Bos taurus C11H9orf78 (Chromosome 11 C9orf78 homolog)

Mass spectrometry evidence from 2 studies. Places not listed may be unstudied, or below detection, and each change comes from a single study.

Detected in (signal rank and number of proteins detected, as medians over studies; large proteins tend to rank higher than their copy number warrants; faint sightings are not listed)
* myoblasts	rank 1600 of 4800 (1 study)
* testis	rank 2900 of 4400 (1 study)

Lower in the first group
* primary bovine myoblast lines derived from skeletal muscle and expanded in culture | conventional differentiation medium vs undifferentiated myoblasts in myoblast medium | 1.8× (n=2)